== GTE5 Transcription factor GTE5, chloroplastic in Arabidopsis thaliana ==

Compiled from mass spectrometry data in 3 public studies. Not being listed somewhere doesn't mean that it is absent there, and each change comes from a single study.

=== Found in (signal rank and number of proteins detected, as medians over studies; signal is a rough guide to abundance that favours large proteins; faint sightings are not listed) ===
- embryo; no. 940 of 1900 (1 study)
- whole plant; no. 5100 of 10000 (1 study)
- seed; no. 4400 of 7800 (1 study)